Rattus norvegicus Rsl24d1 – Probable ribosome biogenesis protein RLP24

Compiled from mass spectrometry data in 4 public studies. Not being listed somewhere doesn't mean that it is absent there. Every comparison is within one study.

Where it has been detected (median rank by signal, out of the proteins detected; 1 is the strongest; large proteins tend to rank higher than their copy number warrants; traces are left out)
* INS-1 cells | #3000 of 5000 (1 study)
* INS-1E cells | #5800 of 10000 (1 study)
* bone marrow mesenchymal stromal cells | #4900 of 7300 (1 study)

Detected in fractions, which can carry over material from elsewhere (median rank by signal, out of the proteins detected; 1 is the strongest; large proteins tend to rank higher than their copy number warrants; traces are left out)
* INS-1E cells, nucleus | #2500 of 9300 (1 study)

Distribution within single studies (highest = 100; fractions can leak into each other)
* fractions of INS-1E cells: nucleus 100, membranes 40, whole 20, cytoplasm 12

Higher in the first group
* 24 h after oleic acid vs before treatment [lung tissue of rats]: 1.7-fold (n=3)

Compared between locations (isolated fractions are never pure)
* membrane fraction vs total lysate [Rattus norvegicus INS-1E cells]: 1.6-fold higher (n=3)
* nucleus vs total lysate [Rattus norvegicus INS-1E cells]: 4.7-fold higher (n=3)